Cd48, CD48 antigen in Mus musculus

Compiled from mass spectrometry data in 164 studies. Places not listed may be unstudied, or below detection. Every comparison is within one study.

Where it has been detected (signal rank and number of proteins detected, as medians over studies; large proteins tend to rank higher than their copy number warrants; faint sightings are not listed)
γδT17 cells: no. 340 of 6100 (1 study)
immortalized macrophages: no. 380 of 4900 (1 study)
urine: no. 230 of 640 (3 studies, 150 to 260)
preosteoclasts: no. 780 of 5600 (1 study)
spinal cord macrophages: no. 1000 of 8400 (1 study)
cultured microglia: no. 1000 of 7000 (1 study)
cytotoxic T cells: no. 970 of 6600 (5 studies, 740 to 1100)
peritoneal macrophages: no. 1000 of 6800 (1 study)
natural killer cells: no. 890 of 4600 (2 studies, 870 to 910)
bone marrow monocytes: no. 880 of 4100 (1 study)
mast cells: no. 1100 of 6600 (1 study)
splenic red pulp macrophages: no. 1200 of 6400 (1 study)
MutuDC cells: no. 1200 of 6400 (1 study)
Hoxb8-FL cells: no. 860 of 2600 (1 study)
AML cells: no. 1300 of 5600 (1 study)
CD8+ T cells: no. 1400 of 6500 (15 studies, middle half 1000 to 2000)
dorsal root ganglion macrophages: no. 760 of 1900 (1 study)
liver-recruited macrophages: no. 1200 of 4600 (1 study)
T cells: no. 1400 of 6100 (3 studies, 1300 to 1500)
bone marrow-derived macrophages: no. 1400 of 5600 (10 studies, middle half 1200 to 1600)
blood basophils: no. 1100 of 3700 (1 study)
T-cell blasts: no. 1200 of 4100 (1 study)
CD4+ T cells: no. 1700 of 7100 (7 studies, 990 to 2900)
lineage-negative bone marrow cells: no. 1300 of 4000 (1 study)
marginal zone B cells: no. 1500 of 4900 (1 study)
splenic marginal zone B cells: no. 1500 of 4900 (1 study)
thymus: no. 1900 of 7900 (2 studies, 1500 to 2300)
Hoxb8 progenitor cells: no. 1500 of 4800 (1 study)
bone marrow-derived dendritic cells: no. 1300 of 3200 (1 study)
spleen B cells: no. 1700 of 5900 (2 studies, 1600 to 1800)
activated B cells: no. 2000 of 7800 (2 studies, 1500 to 2500)
bone marrow inflammatory monocytes: no. 2000 of 6700 (1 study)
bone marrow: no. 2000 of 6200 (3 studies, 1400 to 2300)
peritoneal exudate cells: no. 1700 of 4700 (1 study)
LSK hematopoietic stem and progenitor cells: no. 990 of 1500 (1 study)
femur: no. 2000 of 6200 (1 study)
spleen: no. 2200 of 7000 (10 studies, middle half 1600 to 3200)
gonadal white adipocytes: no. 2300 of 7600 (1 study)
microglia: no. 2100 of 6300 (5 studies, 1700 to 3400)
blood progenitor cells: no. 2400 of 8300 (1 study)
Ba/F3 cells: no. 1900 of 4900 (3 studies, 1000 to 2100)
bone marrow-derived macrophages (Mus musculus with Mycobacterium avium): no. 1200 of 2100 (1 study)
spleen T cells: no. 1500 of 3300 (1 study)
immortalized bone marrow-derived macrophages: no. 1700 of 4300 (4 studies, 1200 to 3100)
Th2 cells: no. 2300 of 7200 (2 studies, 1400 to 3200)
hematopoietic progenitor cells: no. 2200 of 6600 (1 study)
splenic CD4+ T cells: no. 1100 of 1700 (1 study)
forearm bone: no. 2200 of 6400 (1 study)
blood myeloid cells: no. 2200 of 6000 (1 study)
subcutaneous white adipose tissue: no. 2400 of 7100 (2 studies, 2200 to 2500)
pelvis: no. 2300 of 6100 (1 study)
Hoxb8-derived neutrophils: no. 1800 of 3900 (1 study)
peritoneal mast cells: no. 2000 of 4700 (1 study)
Th17 cells: no. 2300 of 6000 (1 study)
B cells: no. 2300 of 6000 (3 studies, 1400 to 4000)
skin: no. 1500 of 2600 (1 study)
naive CD8+ T cells: no. 2100 of 4700 (2 studies)
activated T cells: no. 1500 of 2300 (1 study)
lymph node T cells: no. 2700 of 7000 (1 study)
activated splenocytes: no. 2300 of 5000 (1 study)
bone marrow-derived dendritic cells (Mus musculus with Murine coronavirus): no. 1700 of 2600 (1 study)
calvaria: no. 2400 of 4600 (1 study)
naive CD4+ T cells: no. 2000 of 3100 (1 study)
cerebrospinal fluid: no. 1900 of 2800 (1 study)
preMegE bone marrow progenitors: no. 2500 of 4200 (1 study)
lung neutrophils: no. 2400 of 3800 (1 study)
bone marrow pro/pre-B cells: no. 2600 of 4200 (1 study)
intestine: no. 3000 of 5300 (2 studies, 1400 to 4600)
epididymal white adipose tissue: no. 3500 of 6700 (2 studies, 3200 to 3800)
colon: no. 3900 of 8200 (2 studies, 3700 to 4100)
gonadal adipose tissue: no. 3700 of 6400 (1 study)
visceral adipose tissue: no. 4300 of 8700 (1 study)
BV-2 cells: no. 3700 of 6200 (3 studies, 3000 to 3700)
IMG microglial cells: no. 4200 of 7700 (2 studies, 3300 to 5100)
jejunum: no. 4300 of 7600 (2 studies, 1800 to 6700)
lung: no. 4500 of 8400 (5 studies, 3500 to 5600)
small intestine: no. 4400 of 6900 (1 study)
subcutaneous adipose tissue: no. 5100 of 8700 (1 study)
brown adipose tissue: no. 5100 of 7900 (1 study)
liver: no. 5100 of 7900 (5 studies, 1800 to 5500)

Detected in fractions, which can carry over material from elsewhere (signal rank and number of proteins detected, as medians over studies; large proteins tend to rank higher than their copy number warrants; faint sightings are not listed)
induced regulatory T cells, cell surface: no. 49 of 2400 (1 study)
splenic dendritic cells, plasma membrane: no. 50 of 1400 (1 study)
T-cell blasts, exosomes: no. 83 of 3100 (1 study)
T-cell blasts, T-cell immunological synaptosomes: no. 87 of 3300 (1 study)
bone marrow-derived macrophages, phagosomes: no. 93 of 2100 (1 study)
M1 myeloid leukemia cells, cell surface: no. 75 of 800 (1 study)
T cells, extracellular vesicles: no. 100 of 620 (1 study)
cytotoxic T cells, extracellular vesicles: no. 140 of 1100 (2 studies, 110 to 160)
bone marrow, membranes: no. 730 of 8500 (1 study)
brain microvessels, microvascular fragments: no. 2000 of 9100 (1 study)

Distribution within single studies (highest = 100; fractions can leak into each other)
cultured microglia 100, BV-2 cells 10, microglia 2
spleen 100, bone marrow 69, subcutaneous white adipose tissue 56, gonadal adipose tissue 47, down to lung 19

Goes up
anti-CD40 (40 h) vs naive, in B cells purified from lymph nodes of adult C57BL/6 mice: 2.3x (n=3)
anti-CD40 + IL-4 (40 h) vs naive, in B cells purified from lymph nodes of adult C57BL/6 mice: 2.2x (n=3)
anti-IgM (40 h) vs naive, in B cells purified from lymph nodes of adult C57BL/6 mice: 1.7x (n=3)
anti-IgM + anti-CD40 (40 h) vs naive, in B cells purified from lymph nodes of adult C57BL/6 mice: 1.6x (n=3)
5 days after Trypanosoma brucei brucei infection vs before infection, in haptoglobin-knockout mice, in blood plasma of haptoglobin-knockout mice: 3.8x (n=4)
GATA-2 -77 enhancer mutant vs wild type, in FACS-sorted blood progenitor cells from mice: 1.5x (n=3)
DSS colitis day 10 vs healthy, in decellularized extracellular matrix of colon from mice: 2.1x (n=5)
DSS colitis day 38 vs healthy, in decellularized extracellular matrix of colon from mice: 3.9x (n=5)
DSS colitis day 80 vs healthy, in decellularized extracellular matrix of colon from mice: 2.2x (n=5)
lysolecithin lesion at 14 dpi vs no injection, in corpus callosum of mice: quantified only in 14 dpi (n=5)
treated vs untreated, in distal colon of mice: 2.5x (n=8)
medium from Atg7 knockout adipocytes vs medium from wild type adipocytes, both on high-fat diet, in medium conditioned for 24 h by gonadal white adipose tissue adipocytes from high-fat-diet-fed mice: 1.5x (n=4)
liver-specific Uox knockout vs control, in kidney of mice with hepatocyte-specific Uox deletion and control mice: 3x (n=6)
CDAHFD vs regular chow, in liver of mice: 2.6x (n=6)
CCl4 vs olive oil control, in liver of male C57BL/6 mice: 1.8x (n=3)
hepatocyte Tsc1 knockout with RagA GTP vs wild type, in livers of adult female mice after 24 h fasting: 1.7x (n=4)
advanced NASH (fibrotic) vs normal, in liver of mice: 3.1x (n=8)
fast food-mimicking diet vs low-fat diet, both at 22 °C for 24 weeks, in liver of adult male mice: 2.3x (n=6)
high-fat diet vs normal chow diet, in liver of mice: 1.5x (n=8)
bleomycin-induced fibrosis at day 28 vs healthy day 0, in lung tissue of mice: 1.8x (n=4)
bleomycin vs saline, in Vcan heterozygous mice, in lung tissue of mice: 2.7x (n=3)
APP NL-G-F knock-in vs wild type, 12 months old, in CD11b-positive microglia isolated from cerebrum of mice: 1.8x (n=3)
cerulein-induced acute pancreatitis vs sham, in pancreas of mice: 2.4x (n=6)
Pkp2 conditional knockout vs control, in right ventricle of mice: 2.7x (n=5)
spared nerve injury vs sham surgery, 14 days after, in sciatic nerve of 4-week-old male mice: 1.5x (n=6)
imiquimod with vehicle gel vs vehicle gel only, in back skin of adult mice: 1.8x (n=6)
4 weeks vs 1 week of age, in spleen of C57BL/6J mice: 2.6x (n=10)
smooth muscle-specific LRP1 knockout vs wild type, in superior mesenteric artery of 14-week-old mice: 1.6x (n=4)

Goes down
TLR9 ligand added vs none, in wild-type B cells stimulated with anti-IgM and anti-CD40, in splenic CD23+ B cells from mice, purified and stimulated in vitro: 1.4x (n=4)
Usp30 knockout vs wild type, both restimulated with anti-CD3 for 4.5 h plus cycloheximide, in in vitro activated cytotoxic T lymphocytes from mouse, maintained in IL-2: 1.5x (n=4)
LPS (24 h) vs untreated, in Kdm5b knockout cells, in immortalized adult-derived mouse microglial (IMG) cells: 1.5x (n=3)
Pam3CSK4 (100 ng/mL, 6 h) vs untreated, in immortalized bone-marrow-derived macrophages from mice: 2.8x (n=3)
Pam3CSK4 priming then transfected lipid IVa vs untreated, in immortalized bone-marrow-derived macrophages from mice: 2.3x (n=3)
NPLC0393 vs no NPLC0393, both with CCl4, in liver of male C57BL/6 mice: 1.5x (n=3)
24 h 2D culture of primary hepatocytes vs whole liver, in primary hepatocytes isolated from liver of adult male C57BL/6NTac mice and 2D-cultured vs liver of adult male C57BL/6NTac mice: quantified only in Liver (n=8)
cold (5 °C) vs thermoneutral (30 °C), 3 weeks, in subcutaneous white adipose tissue of male C57BL/6J mice: 2.1x (n=5)
proximal tubule megalin deletion vs Cre-negative control, before cardiac arrest and CPR, in 24 h urine collections from adult LRP2(fl/fl);apoE-Cre mice: 4.2x (n=2)

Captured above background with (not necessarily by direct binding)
CD5-OST pull-down vs wild-type control pull-down, not stimulated, in Strep-Tactin pull-downs from short-term expanded primary CD4+ T cells of mice: 3.8x (n=3)
CD5-OST pull-down vs wild-type control pull-down, anti-CD3 and anti-CD4 stimulation for 30 s, in Strep-Tactin pull-downs from short-term expanded primary CD4+ T cells of mice: 4.3x (n=3)
CD5-OST pull-down vs wild-type control pull-down, anti-CD3 and anti-CD4 stimulation for 120 s, in Strep-Tactin pull-downs from short-term expanded primary CD4+ T cells of mice: 4.2x (n=3)
CD5-OST pull-down vs wild-type control pull-down, anti-CD3 and anti-CD4 stimulation for 300 s, in Strep-Tactin pull-downs from short-term expanded primary CD4+ T cells of mice: 11x (n=3)
CD2-OST pull-down vs untagged wild-type control, non-stimulated, in Strep-Tactin pull-downs from primary CD4+ T cells of mice: 2.8x (n=3)
lock-HRP conjugate vs unlinked lock and HRP mixture, on pMHC N4 probes, in streptavidin pull-downs of biotin-tagged proteins from OT-1 CD8+ T cells on DNA tension probe surfaces presenting pMHC N4: 5.7x (n=3)

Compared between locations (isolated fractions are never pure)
preCFU-E vs preMegE, both wild type, in Mus musculus: 2.9x lower (n=3)
TIS vs parental cell lysate, in Mus musculus T-cell blasts: 53x higher (n=3)
exosomes vs parental cell lysate, in Mus musculus T-cell blasts: 77x higher (n=3)
TIS vs parental cell lysate, in Mus musculus T-cell blasts: 45x higher (n=3)
exosomes vs parental cell lysate, in Mus musculus T-cell blasts: 23x higher (n=3)
CD8+ vs CD4+ T-cell blast lysate, in Mus musculus T-cell blasts: 1.8x higher (n=3)
thymus vs spleen, in Mus musculus: 1.7x lower (n=3)